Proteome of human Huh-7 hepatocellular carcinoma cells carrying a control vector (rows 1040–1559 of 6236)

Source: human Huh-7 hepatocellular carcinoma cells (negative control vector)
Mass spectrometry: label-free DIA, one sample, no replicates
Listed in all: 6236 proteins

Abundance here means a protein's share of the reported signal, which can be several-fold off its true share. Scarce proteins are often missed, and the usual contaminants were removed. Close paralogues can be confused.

Gene	Description	Share (%)
RAB35	Ras-related protein Rab-35	0.02
TPR	Nucleoprotein TPR	0.02
TXNDC17	Thioredoxin domain-containing protein 17	0.02
FLOT2	Flotillin-2	0.02
DIAPH1	Protein diaphanous homolog 1	0.02
IGF2R	Cation-independent mannose-6-phosphate receptor	0.02
NAP1L4	Nucleosome assembly protein 1-like 4	0.02
POLR1G	DNA-directed RNA polymerase I subunit RPA34	0.02
NADK2	NAD kinase 2, mitochondrial	0.02
CRTAP	Cartilage-associated protein	0.02
NOC2L	Nucleolar complex protein 2 homolog	0.02
MTAP	S-methyl-5'-thioadenosine phosphorylase	0.02
SORD	Sorbitol dehydrogenase	0.02
FKBP10	Peptidyl-prolyl cis-trans isomerase FKBP10	0.02
PPP1CC	Serine/threonine-protein phosphatase PP1-gamma catalytic subunit	0.02
PSMD14	26S proteasome non-ATPase regulatory subunit 14	0.02
OXSR1	Serine/threonine-protein kinase OSR1	0.02
TWF1	Twinfilin-1	0.019
SRP68	Signal recognition particle subunit SRP68	0.019
CSTF2	Cleavage stimulation factor subunit 2	0.019
PSMD4	26S proteasome non-ATPase regulatory subunit 4	0.019
SF1	Splicing factor 1	0.019
ACO1	Cytoplasmic aconitate hydratase	0.019
CUL4A	Cullin-4A	0.019
MT-ATP8	ATP synthase F(0) complex subunit 8	0.019
IDH2	Isocitrate dehydrogenase [NADP], mitochondrial	0.019
ADSS2	Adenylosuccinate synthetase isozyme 2	0.019
USP14	Ubiquitin carboxyl-terminal hydrolase 14	0.019
PTPA	Serine/threonine-protein phosphatase 2A activator	0.019
TAPBP	Tapasin	0.019
NPM3	Nucleoplasmin-3	0.019
RPA1	Replication protein A 70 kDa DNA-binding subunit	0.019
MGST2	Microsomal glutathione S-transferase 2	0.019
MBNL1	Muscleblind-like protein 1	0.019
MRPS22	Small ribosomal subunit protein mS22	0.019
MESD	LRP chaperone MESD	0.019
COX7B	Cytochrome c oxidase subunit 7B, mitochondrial	0.019
PNPT1	Polyribonucleotide nucleotidyltransferase 1, mitochondrial	0.019
UBE2K	Ubiquitin-conjugating enzyme E2 K	0.019
NCSTN	Nicastrin	0.019
DNAJA3	DnaJ homolog subfamily A member 3, mitochondrial	0.019
AGPS	Alkyldihydroxyacetonephosphate synthase, peroxisomal	0.019
RRP9	U3 small nucleolar RNA-interacting protein 2	0.019
OTUB1	Ubiquitin thioesterase OTUB1	0.019
MAPK1	Mitogen-activated protein kinase 1	0.019
XRN2	5'-3' exoribonuclease 2	0.019
NUP160	Nuclear pore complex protein Nup160	0.019
OAS3	2'-5'-oligoadenylate synthase 3	0.019
PLAA	Phospholipase A-2-activating protein	0.019
HMGCS1	Hydroxymethylglutaryl-CoA synthase, cytoplasmic	0.019
RPS7	Small ribosomal subunit protein eS7	0.019
RRM2	Ribonucleoside-diphosphate reductase subunit M2	0.019
PSAP	Prosaposin	0.019
CAT	Catalase	0.019
IWS1	Protein IWS1 homolog	0.019
AKR7A2	Aflatoxin B1 aldehyde reductase member 2	0.019
BTF3L4	Transcription factor BTF3 homolog 4	0.019
CHMP4B	Charged multivesicular body protein 4b	0.019
DNM2	Dynamin-2	0.019
CCAR2	Cell cycle and apoptosis regulator protein 2	0.019
LPP	Lipoma-preferred partner	0.019
TXNL1	Thioredoxin-like protein 1	0.019
PTPN1	Tyrosine-protein phosphatase non-receptor type 1	0.019
NUP98	Nuclear pore complex protein Nup98-Nup96	0.018
DAP3	Small ribosomal subunit protein mS29	0.018
NSA2	Ribosome biogenesis protein NSA2 homolog	0.018
NMT1	Glycylpeptide N-tetradecanoyltransferase 1	0.018
PYCR1	Pyrroline-5-carboxylate reductase 1, mitochondrial	0.018
HPCAL1	Hippocalcin-like protein 1	0.018
SYPL1	Synaptophysin-like protein 1	0.018
BRIX1	Ribosome biogenesis protein BRX1 homolog	0.018
SH3BGRL3	SH3 domain-binding glutamic acid-rich-like protein 3	0.018
TAX1BP3	Tax1-binding protein 3	0.018
ABCC4	ATP-binding cassette sub-family C member 4	0.018
TTLL12	Tubulin--tyrosine ligase-like protein 12	0.018
GRHPR	Glyoxylate reductase/hydroxypyruvate reductase	0.018
AAAS	Aladin	0.018
ARL6IP1	ADP-ribosylation factor-like protein 6-interacting protein 1	0.018
SUGT1	Protein SGT1 homolog	0.018
RPL24	Large ribosomal subunit protein eL24	0.018
CCDC51	Mitochondrial potassium channel	0.018
HADH	Hydroxyacyl-coenzyme A dehydrogenase, mitochondrial	0.018
AKR1C2	Aldo-keto reductase family 1 member C2	0.018
TSNAX	Translin-associated protein X	0.018
MAP7	Ensconsin	0.018
SCP2	Sterol carrier protein 2	0.018
GEMIN5	Gem-associated protein 5	0.018
LBR	Delta(14)-sterol reductase LBR	0.018
MTHFD1L	Monofunctional C1-tetrahydrofolate synthase, mitochondrial	0.018
SNRPB2	U2 small nuclear ribonucleoprotein B''	0.018
PAK2	Serine/threonine-protein kinase PAK 2	0.018
PLOD1	Procollagen-lysine,2-oxoglutarate 5-dioxygenase 1	0.018
TTC1	Tetratricopeptide repeat protein 1	0.018
NDUFB4	NADH dehydrogenase [ubiquinone] 1 beta subcomplex subunit 4	0.018
RRS1	Ribosome biogenesis regulatory protein homolog	0.018
AP2M1	AP-2 complex subunit mu	0.018
ARF3/ARF1	ADP-ribosylation factor 3	0.018
SH3KBP1	SH3 domain-containing kinase-binding protein 1	0.018
MOGS	Mannosyl-oligosaccharide glucosidase	0.018
BLVRA	Biliverdin reductase A	0.018
RBM39	RNA-binding protein 39	0.018
ALDH18A1	Delta-1-pyrroline-5-carboxylate synthase	0.018
USO1	General vesicular transport factor p115	0.018
FAF2	FAS-associated factor 2	0.018
TCEA1	Transcription elongation factor A protein 1	0.018
PFDN4	Prefoldin subunit 4	0.018
USP9X	Ubiquitin carboxyl-terminal hydrolase 9X	0.018
CDC5L	Cell division cycle 5-like protein	0.017
NUCB1	Nucleobindin-1	0.017
ASPH	Aspartyl/asparaginyl beta-hydroxylase	0.017
ACAD9	Complex I assembly factor ACAD9, mitochondrial	0.017
HDAC2	Histone deacetylase 2	0.017
ARHGAP1	Rho GTPase-activating protein 1	0.017
PGM2	Phosphopentomutase	0.017
EPB41L2	Band 4.1-like protein 2	0.017
CSDE1	Cold shock domain-containing protein E1	0.017
NCKAP1	Nck-associated protein 1	0.017
RBM10	RNA-binding protein 10	0.017
NAPA	Alpha-soluble NSF attachment protein	0.017
SEH1L	Nucleoporin SEH1	0.017
MIX23	Protein MIX23	0.017
DDX50	ATP-dependent RNA helicase DDX50	0.017
NDUFV1	NADH dehydrogenase [ubiquinone] flavoprotein 1, mitochondrial	0.017
NUP37	Nucleoporin Nup37	0.017
ESYT1	Extended synaptotagmin-1	0.017
MRTO4	mRNA turnover protein 4 homolog	0.017
PRPF6	Pre-mRNA-processing factor 6	0.017
RBM25	RNA-binding protein 25	0.017
RBM3	RNA-binding protein 3	0.017
TPT1	Translationally-controlled tumor protein	0.017
DDX42	ATP-dependent RNA helicase DDX42	0.017
TPM1	Tropomyosin alpha-1 chain	0.017
SUMF2	Inactive C-alpha-formylglycine-generating enzyme 2	0.017
PES1	Pescadillo homolog	0.017
P3H1	Prolyl 3-hydroxylase 1	0.017
SNCG	Gamma-synuclein	0.017
FAM98B	Protein FAM98B	0.017
ATP6V0D1	V-type proton ATPase subunit d 1	0.017
EMC1	ER membrane protein complex subunit 1	0.017
RAB34	Ras-related protein Rab-34	0.017
ADK	Adenosine kinase	0.017
NAT10	RNA cytidine acetyltransferase	0.017
TIA1	Cytotoxic granule associated RNA binding protein TIA1	0.017
SFXN3	Sideroflexin-3	0.017
H1-2	Histone H1.2	0.017
PUS1	Pseudouridylate synthase 1 homolog	0.017
HACD2	Very-long-chain (3R)-3-hydroxyacyl-CoA dehydratase 2	0.017
EPS8L2	Epidermal growth factor receptor kinase substrate 8-like protein 2	0.017
SMARCE1	SWI/SNF-related matrix-associated actin-dependent regulator of chromatin subfamily E member 1	0.017
SMC2	Structural maintenance of chromosomes protein 2	0.017
SERPINB1	Leukocyte elastase inhibitor	0.017
GFM1	Elongation factor G, mitochondrial	0.017
SEPTIN2	Septin-2	0.017
SLC27A2	Long-chain fatty acid transport protein 2	0.017
PICALM	Phosphatidylinositol-binding clathrin assembly protein	0.017
TAF15	TATA-binding protein-associated factor 2N	0.017
GALNT2	Polypeptide N-acetylgalactosaminyltransferase 2	0.016
UAP1	UDP-N-acetylhexosamine pyrophosphorylase	0.016
PHF5A	PHD finger-like domain-containing protein 5A	0.016
SUPT5H	Transcription elongation factor SPT5	0.016
INF2	Inverted formin-2	0.016
PSMB2	Proteasome subunit beta type-2	0.016
PHLDA2	Pleckstrin homology-like domain family A member 2	0.016
PCNP	PEST proteolytic signal-containing nuclear protein	0.016
SNRPD1	Small nuclear ribonucleoprotein Sm D1	0.016
RPA2	Replication protein A 32 kDa subunit	0.016
TM9SF3	Transmembrane 9 superfamily member 3	0.016
ACTL6A	Actin-like protein 6A	0.016
GSTP1	Glutathione S-transferase P	0.016
PFDN6	Prefoldin subunit 6	0.016
RRP1	Ribosomal RNA processing protein 1 homolog A	0.016
HACD3	Very-long-chain (3R)-3-hydroxyacyl-CoA dehydratase 3	0.016
NDUFS5	NADH dehydrogenase [ubiquinone] iron-sulfur protein 5	0.016
AP1B1	AP-1 complex subunit beta-1	0.016
USP7	Ubiquitin carboxyl-terminal hydrolase 7	0.016
NSF	Vesicle-fusing ATPase	0.016
PSMD2	26S proteasome non-ATPase regulatory subunit 2	0.016
CDK2	Cyclin-dependent kinase 2	0.016
FAF1	FAS-associated factor 1	0.016
GALK1	Galactokinase	0.016
AP2A1	AP-2 complex subunit alpha-1	0.016
ARPC4	Actin-related protein 2/3 complex subunit 4	0.016
RAVER1	Ribonucleoprotein PTB-binding 1	0.016
EAPP	E2F-associated phosphoprotein	0.016
UNC45A	Protein unc-45 homolog A	0.016
PRMT5	Protein arginine N-methyltransferase 5	0.016
NCAPD2	Condensin complex subunit 1	0.016
ATL3	Atlastin-3	0.016
RRBP1	Ribosome-binding protein 1	0.016
SUPV3L1	ATP-dependent RNA helicase SUPV3L1, mitochondrial	0.016
ATAD1	Outer mitochondrial transmembrane helix translocase	0.016
PPP5C	Serine/threonine-protein phosphatase 5	0.016
AP1G1	AP-1 complex subunit gamma-1	0.016
EEF1A2	Elongation factor 1-alpha 2	0.016
CTNNA1	Catenin alpha-1	0.016
KIF1C	Kinesin-like protein KIF1C	0.016
TSR1	Pre-rRNA-processing protein TSR1 homolog	0.016
SNX12	Sorting nexin-12	0.016
MTCH1	Mitochondrial carrier homolog 1	0.016
CMPK1	UMP-CMP kinase	0.016
ATP5MK	ATP synthase F(0) complex subunit k, mitochondrial	0.016
MYO1E	Unconventional myosin-Ie	0.016
ZFR	Zinc finger RNA-binding protein	0.016
PITPNB	Phosphatidylinositol transfer protein beta isoform	0.016
NCOR2	Nuclear receptor corepressor 2	0.016
RAB21	Ras-related protein Rab-21	0.016
CNP	2',3'-cyclic-nucleotide 3'-phosphodiesterase	0.016
MRPS6	Small ribosomal subunit protein bS6m	0.016
OSBP	Oxysterol-binding protein 1	0.016
UBR4	E3 ubiquitin-protein ligase UBR4	0.016
XPO5	Exportin-5	0.016
PC	Pyruvate carboxylase, mitochondrial	0.016
CTH	Cystathionine gamma-lyase	0.016
IDI1	Isopentenyl-diphosphate Delta-isomerase 1	0.016
SART3	Spliceosome associated factor 3, U4/U6 recycling protein	0.016
CMC2	COX assembly mitochondrial protein 2 homolog	0.016
LRRC47	Leucine-rich repeat-containing protein 47	0.016
PYGB	Glycogen phosphorylase, brain form	0.016
UBFD1	Ubiquitin domain-containing protein UBFD1	0.016
PKN2	Serine/threonine-protein kinase N2	0.016
BOLA2	BolA-like protein 2	0.016
SART1	U4/U6.U5 tri-snRNP-associated protein 1	0.016
AMPD2	AMP deaminase 2	0.016
CHD3	Chromodomain-helicase-DNA-binding protein 3	0.016
STAT3	Signal transducer and activator of transcription 3	0.016
TIMM10	Mitochondrial import inner membrane translocase subunit Tim10	0.016
CSNK2B	Casein kinase II subunit beta	0.016
NDUFAF2	NADH dehydrogenase [ubiquinone] 1 alpha subcomplex assembly factor 2	0.016
STK26	Serine/threonine-protein kinase 26	0.016
PHPT1	14 kDa phosphohistidine phosphatase	0.016
DFFA	DNA fragmentation factor subunit alpha	0.015
NUMA1	Nuclear mitotic apparatus protein 1	0.015
LACTB2	Endoribonuclease LACTB2	0.015
PPID	Peptidyl-prolyl cis-trans isomerase D	0.015
CHERP	Calcium homeostasis endoplasmic reticulum protein	0.015
TOP2A	DNA topoisomerase 2-alpha	0.015
DCTN2	Dynactin subunit 2	0.015
XPNPEP1	Xaa-Pro aminopeptidase 1	0.015
KTN1	Kinectin	0.015
EMC2	ER membrane protein complex subunit 2	0.015
ATP2B1	Plasma membrane calcium-transporting ATPase 1	0.015
MSH2	DNA mismatch repair protein Msh2	0.015
ITGA1	Integrin alpha-1	0.015
CPNE3	Copine-3	0.015
EXOSC6	Exosome complex component MTR3	0.015
NAE1	NEDD8-activating enzyme E1 regulatory subunit	0.015
TIMM50	Mitochondrial import inner membrane translocase subunit TIM50	0.015
AFG3L2	Mitochondrial inner membrane m-AAA protease component AFG3L2	0.015
ALDOC	Fructose-bisphosphate aldolase C	0.015
SKIC8	Superkiller complex protein 8	0.015
ARPC5L	Actin-related protein 2/3 complex subunit 5-like protein	0.015
RFC4	Replication factor C subunit 4	0.015
ACOT13	Acyl-coenzyme A thioesterase 13	0.015
MTHFD2	Bifunctional methylenetetrahydrofolate dehydrogenase/cyclohydrolase, mitochondrial	0.015
PGRMC2	Membrane-associated progesterone receptor component 2	0.015
PAPSS1	Bifunctional 3'-phosphoadenosine 5'-phosphosulfate synthase 1	0.015
LAMTOR1	Ragulator complex protein LAMTOR1	0.015
RPS29	Small ribosomal subunit protein uS14	0.015
EEF1E1	Eukaryotic translation elongation factor 1 epsilon-1	0.015
UNG	Uracil-DNA glycosylase	0.015
GCSH	Glycine cleavage system H protein, mitochondrial	0.015
THOP1	Thimet oligopeptidase	0.015
ERH	Enhancer of rudimentary homolog	0.015
SAMM50	Sorting and assembly machinery component 50 homolog	0.015
SLC16A1	Monocarboxylate transporter 1	0.015
NUP205	Nuclear pore complex protein Nup205	0.015
ITGA2	Integrin alpha-2	0.015
TNKS1BP1	182 kDa tankyrase-1-binding protein	0.015
NRAS	GTPase NRas	0.015
IDE	Insulin-degrading enzyme	0.015
SHMT1	Serine hydroxymethyltransferase, cytosolic	0.015
IPO4	Importin-4	0.015
ERO1A	ERO1-like protein alpha	0.015
COPS4	COP9 signalosome complex subunit 4	0.015
NOMO1	BOS complex subunit NOMO1	0.015
RBM26	RNA-binding protein 26	0.015
VAPB	Vesicle-associated membrane protein-associated protein B/C	0.015
DBNL	Drebrin-like protein	0.015
UQCRH	Cytochrome b-c1 complex subunit 6, mitochondrial	0.015
VAMP8	Vesicle-associated membrane protein 8	0.015
GSTK1	Glutathione S-transferase kappa 1	0.015
SRSF5	Serine/arginine-rich splicing factor 5	0.015
SUCLA2	Succinate--CoA ligase [ADP-forming] subunit beta, mitochondrial	0.015
PDCD6	Programmed cell death protein 6	0.015
OCIAD2	OCIA domain-containing protein 2	0.015
LARP4	La-related protein 4	0.015
SRPRA	Signal recognition particle receptor subunit alpha	0.015
PCYOX1	Prenylcysteine oxidase 1	0.015
SQOR	Sulfide:quinone oxidoreductase, mitochondrial	0.015
RELA	Transcription factor p65	0.015
EXOSC2	Exosome complex component RRP4	0.015
RAE1	mRNA export factor RAE1	0.015
CLINT1	Clathrin interactor 1	0.015
MCU	Calcium uniporter protein, mitochondrial	0.015
HKDC1	Hexokinase HKDC1	0.015
DYNLT3	Dynein light chain Tctex-type 3	0.015
REEP5	Receptor expression-enhancing protein 5	0.015
DYNC1LI2	Cytoplasmic dynein 1 light intermediate chain 2	0.015
AKR1A1	Aldo-keto reductase family 1 member A1	0.015
ILVBL	2-hydroxyacyl-CoA lyase 2	0.015
NUDCD1	NudC domain-containing protein 1	0.015
POLD1	DNA polymerase delta catalytic subunit	0.015
ATXN2L	Ataxin-2-like protein	0.015
CTNND1	Catenin delta-1	0.014
RBM4	RNA-binding protein 4	0.014
HYPK	Huntingtin-interacting protein K	0.014
FTSJ3	pre-rRNA 2'-O-ribose RNA methyltransferase FTSJ3	0.014
IMPA1	Inositol monophosphatase 1	0.014
SLC25A12	Electrogenic aspartate/glutamate antiporter SLC25A12, mitochondrial	0.014
TBL3	Transducin beta-like protein 3	0.014
ABCD3	ATP-binding cassette sub-family D member 3	0.014
SNX2	Sorting nexin-2	0.014
SPR	Sepiapterin reductase	0.014
BZW2	eIF5-mimic protein 1	0.014
MOB1B/MOB1A	MOB kinase activator 1B	0.014
CELF1	CUGBP Elav-like family member 1	0.014
SUCLG2	Succinate--CoA ligase [GDP-forming] subunit beta, mitochondrial	0.014
BAG3	BAG family molecular chaperone regulator 3	0.014
P4HA1	Prolyl 4-hydroxylase subunit alpha-1	0.014
SLC25A10	Mitochondrial dicarboxylate carrier	0.014
CAVIN1	Caveolae-associated protein 1	0.014
CCDC86	Coiled-coil domain-containing protein 86	0.014
SH3GLB2	Endophilin-B2	0.014
DDX23	Probable ATP-dependent RNA helicase DDX23	0.014
PFKL	ATP-dependent 6-phosphofructokinase, liver type	0.014
PDCD4	Programmed cell death protein 4	0.014
NFKB2	Nuclear factor NF-kappa-B p100 subunit	0.014
CD46	Membrane cofactor protein	0.014
RNPS1	RNA-binding protein with serine-rich domain 1	0.014
NOP16	Nucleolar protein 16	0.014
NOC3L	Nucleolar complex protein 3 homolog	0.014
BAG6	Large proline-rich protein BAG6	0.014
SH3GL2	Endophilin-A1	0.014
RSU1	Ras suppressor protein 1	0.014
KLC1	Kinesin light chain 1	0.014
GNAS	Guanine nucleotide-binding protein G(s) subunit alpha isoforms short	0.014
TWF2	Twinfilin-2	0.014
GNG12	Guanine nucleotide-binding protein G(I)/G(S)/G(O) subunit gamma-12	0.014
CDIPT	CDP-diacylglycerol--inositol 3-phosphatidyltransferase	0.014
PLOD2	Procollagen-lysine,2-oxoglutarate 5-dioxygenase 2	0.014
HLTF	Helicase-like transcription factor	0.014
ATG3	Ubiquitin-like-conjugating enzyme ATG3	0.014
AKR1B10	Aldo-keto reductase family 1 member B10	0.014
GNPDA1	Glucosamine-6-phosphate deaminase 1	0.014
NAA50	N-alpha-acetyltransferase 50	0.014
DAB2	Disabled homolog 2	0.014
KPNA1	Importin subunit alpha-5	0.014
GNB1	Guanine nucleotide-binding protein G(I)/G(S)/G(T) subunit beta-1	0.014
AP2S1	AP-2 complex subunit sigma	0.014
CNOT3	CCR4-NOT transcription complex subunit 3	0.014
ALDH1B1	Aldehyde dehydrogenase X, mitochondrial	0.014
BPNT1	3'(2'),5'-bisphosphate nucleotidase 1	0.014
CLPTM1L	Lipid scramblase CLPTM1L	0.014
S100A16	Protein S100-A16	0.014
BIN1	Myc box-dependent-interacting protein 1	0.014
RRP12	RRP12-like protein	0.014
TBC1D15	TBC1 domain family member 15	0.014
GRSF1	G-rich sequence factor 1	0.014
MFAP1	Microfibrillar-associated protein 1	0.014
CFL2	Cofilin-2	0.014
TMEM126A	Transmembrane protein 126A	0.014
NDUFB11	NADH dehydrogenase [ubiquinone] 1 beta subcomplex subunit 11, mitochondrial	0.014
PRPF3	U4/U6 small nuclear ribonucleoprotein Prp3	0.014
SLC25A22	Mitochondrial glutamate carrier 1	0.014
SYAP1	Synapse-associated protein 1	0.014
WDR70	WD repeat-containing protein 70	0.014
RHEB	GTP-binding protein Rheb	0.014
MVD	Diphosphomevalonate decarboxylase	0.014
REXO2	Oligoribonuclease, mitochondrial	0.014
CUL4B	Cullin-4B	0.014
GTF2F1	General transcription factor IIF subunit 1	0.014
MAP1LC3B2/MAP1LC3B	Microtubule-associated protein 1 light chain 3 beta 2	0.014
DCTN3	Dynactin subunit 3	0.014
TMED9	Transmembrane emp24 domain-containing protein 9	0.014
GNL1	Guanine nucleotide-binding protein-like 1	0.014
TOR1AIP2	Torsin-1A-interacting protein 2	0.014
ITGB4	Integrin beta-4	0.014
TRMT1	tRNA (guanine(26)-N(2))-dimethyltransferase	0.013
NUP214	Nuclear pore complex protein Nup214	0.013
ACSL4	Long-chain-fatty-acid--CoA ligase 4	0.013
LSM14A	Protein LSM14 homolog A	0.013
NCAPH	Condensin complex subunit 2	0.013
GNE	Bifunctional UDP-N-acetylglucosamine 2-epimerase/N-acetylmannosamine kinase	0.013
TST	Thiosulfate sulfurtransferase	0.013
GATAD2A	Transcriptional repressor p66-alpha	0.013
DNAJB11	DnaJ homolog subfamily B member 11	0.013
SRSF10	Serine/arginine-rich splicing factor 10	0.013
CCDC47	PAT complex subunit CCDC47	0.013
WDR5	WD repeat-containing protein 5	0.013
HMGB3	High mobility group protein B3	0.013
FXR1	RNA-binding protein FXR1	0.013
SNX6	Sorting nexin-6	0.013
PTPN11	Tyrosine-protein phosphatase non-receptor type 11	0.013
WBP11	WW domain-binding protein 11	0.013
SEC11A	Signal peptidase complex catalytic subunit SEC11A	0.013
CORO1B	Coronin-1B	0.013
PRPS1	Ribose-phosphate pyrophosphokinase 1	0.013
MRRF	Ribosome-recycling factor, mitochondrial	0.013
NPLOC4	Nuclear protein localization protein 4 homolog	0.013
PPP1R13L	RelA-associated inhibitor	0.013
STAT1	Signal transducer and activator of transcription 1-alpha/beta	0.013
COPS8	COP9 signalosome complex subunit 8	0.013
EIF3D	Eukaryotic translation initiation factor 3 subunit D	0.013
RAB1A	Ras-related protein Rab-1A	0.013
PGP	Glycerol-3-phosphate phosphatase	0.013
HTATSF1	17S U2 SnRNP complex component HTATSF1	0.013
SEC16A	Protein transport protein Sec16A	0.013
ATOX1	Copper transport protein ATOX1	0.013
MAP1B	Microtubule-associated protein 1B	0.013
SF3B6	Splicing factor 3B subunit 6	0.013
DDX54	ATP-dependent RNA helicase DDX54	0.013
MAPRE1	Microtubule-associated protein RP/EB family member 1	0.013
ISOC1	Isochorismatase domain-containing protein 1	0.013
UBE2L3	Ubiquitin-conjugating enzyme E2 L3	0.013
CLPB	Mitochondrial disaggregase	0.013
YY1	Transcriptional repressor protein YY1	0.013
FIP1L1	Pre-mRNA 3'-end-processing factor FIP1	0.013
RAD21	Double-strand-break repair protein rad21 homolog	0.013
CYP51A1	Lanosterol 14-alpha demethylase	0.013
BAZ1B	Tyrosine-protein kinase BAZ1B	0.013
MAP2K2	Dual specificity mitogen-activated protein kinase kinase 2	0.013
ALDH16A1	Aldehyde dehydrogenase family 16 member A1	0.013
AP3B1	AP-3 complex subunit beta-1	0.013
COPS3	COP9 signalosome complex subunit 3	0.013
VBP1	Prefoldin subunit 3	0.013
RPL38	Large ribosomal subunit protein eL38	0.013
CMSS1	Protein CMSS1	0.013
MAGEB2	Melanoma-associated antigen B2	0.013
TMED5	Transmembrane emp24 domain-containing protein 5	0.013
ESYT2	Extended synaptotagmin-2	0.013
OGFR	Opioid growth factor receptor	0.013
ZC3H14	Zinc finger CCCH domain-containing protein 14	0.013
ARF6	ADP-ribosylation factor 6	0.013
LUC7L3	Luc7-like protein 3	0.013
UMPS	Uridine 5'-monophosphate synthase	0.013
NUP107	Nuclear pore complex protein Nup107	0.013
HP1BP3	Heterochromatin protein 1-binding protein 3	0.013
CHD4	Chromodomain-helicase-DNA-binding protein 4	0.013
GORASP2	Golgi reassembly-stacking protein 2	0.013
CPSF6	Cleavage and polyadenylation specificity factor subunit 6	0.013
GRPEL1	GrpE protein homolog 1, mitochondrial	0.013
SMARCC2	SWI/SNF complex subunit SMARCC2	0.013
XPO7	Exportin-7	0.013
TSFM	Elongation factor Ts, mitochondrial	0.013
IARS2	Isoleucine--tRNA ligase, mitochondrial	0.013
PRPSAP2	Phosphoribosyl pyrophosphate synthase-associated protein 2	0.013
MLKL	Mixed lineage kinase domain-like protein	0.013
NUP43	Nucleoporin Nup43	0.013
SNW1	SNW domain-containing protein 1	0.013
HLA-C	HLA class I histocompatibility antigen, C alpha chain	0.013
ACOT1	Acyl-coenzyme A thioesterase 1	0.013
KDSR	3-ketodihydrosphingosine reductase	0.013
NUP155	Nuclear pore complex protein Nup155	0.013
RPL21	Large ribosomal subunit protein eL21	0.013
GRIPAP1	GRIP1-associated protein 1	0.013
HEATR1	HEAT repeat-containing protein 1	0.013
GOPC	Golgi-associated PDZ and coiled-coil motif-containing protein	0.013
PMM2	Phosphomannomutase 2	0.013
ANXA8L1	Annexin A8-like protein 1	0.013
CAPN1	Calpain-1 catalytic subunit	0.013
CSTF3	Cleavage stimulation factor subunit 3	0.013
FAM120A	Constitutive coactivator of PPAR-gamma-like protein 1	0.013
LAMP2	Lysosome-associated membrane glycoprotein 2	0.013
SLC25A5	ADP/ATP translocase 2	0.013
GNA13	Guanine nucleotide-binding protein subunit alpha-13	0.013
FDFT1	Squalene synthase	0.013
SEPHS1	Selenide, water dikinase 1	0.013
GSDME	Gasdermin-E	0.013
PPP1R12A	Protein phosphatase 1 regulatory subunit 12A	0.013
CIAO1	Probable cytosolic iron-sulfur protein assembly protein CIAO1	0.013
TBL2	Transducin beta-like protein 2	0.012
PPIL1	Peptidyl-prolyl cis-trans isomerase-like 1	0.012
GBF1	Golgi-specific brefeldin A-resistance guanine nucleotide exchange factor 1	0.012
PCYT1A	Choline-phosphate cytidylyltransferase A	0.012
LSS	Lanosterol synthase	0.012
UTP14A	U3 small nucleolar RNA-associated protein 14 homolog A	0.012
CD99	CD99 antigen	0.012
GCLM	Glutamate--cysteine ligase regulatory subunit	0.012
GBE1	1,4-alpha-glucan-branching enzyme	0.012
DERL1	Derlin-1	0.012
TBRG4	FAST kinase domain-containing protein 4	0.012
SYNGR2	Synaptogyrin-2	0.012
UBXN7	UBX domain-containing protein 7	0.012
RECQL	ATP-dependent DNA helicase Q1	0.012
ZNF638	Zinc finger protein 638	0.012
MACF1	Microtubule-actin cross-linking factor 1, isoforms 1/2/3/4/5	0.012
WDR74	WD repeat-containing protein 74	0.012
CRK	Adapter molecule crk	0.012
NUP85	Nuclear pore complex protein Nup85	0.012
PITRM1	Presequence protease, mitochondrial	0.012
APOL2	Apolipoprotein L2	0.012
SACM1L	Phosphatidylinositol-3-phosphatase SAC1	0.012
COPS5	COP9 signalosome complex subunit 5	0.012
MACROD1	ADP-ribose glycohydrolase MACROD1	0.012
CUL1	Cullin-1	0.012
PELP1	Proline-, glutamic acid- and leucine-rich protein 1	0.012
NDUFS8	NADH dehydrogenase [ubiquinone] iron-sulfur protein 8, mitochondrial	0.012
PAK1IP1	p21-activated protein kinase-interacting protein 1	0.012
RAB18	Ras-related protein Rab-18	0.012
GNPNAT1	Glucosamine 6-phosphate N-acetyltransferase	0.012
TUBB3	Tubulin beta-3 chain	0.012
LSM7	U6 snRNA-associated Sm-like protein LSm7	0.012
GHITM	Growth hormone-inducible transmembrane protein	0.012
RMDN1	Regulator of microtubule dynamics protein 1	0.012
UBE2H	Ubiquitin-conjugating enzyme E2 H	0.012
MOB4	MOB-like protein phocein	0.012
ATP5F1E/ATP5F1EP2	ATP synthase F(1) complex subunit epsilon, mitochondrial	0.012
RCN2	Reticulocalbin-2	0.012
HGH1	Protein HGH1 homolog	0.012
GPD2	Glycerol-3-phosphate dehydrogenase, mitochondrial	0.012
HK2	Hexokinase-2	0.012
SF3B4	Splicing factor 3B subunit 4	0.012
THOC6	THO complex subunit 6	0.012
DIS3	Exosome complex exonuclease RRP44	0.012
IPO9	Importin-9	0.012
GALM	Galactose mutarotase	0.012
ACBD3	Golgi resident protein GCP60	0.012
THOC2	THO complex subunit 2	0.012
UPP1	Uridine phosphorylase 1	0.012
MYG1	MYG1 exonuclease	0.012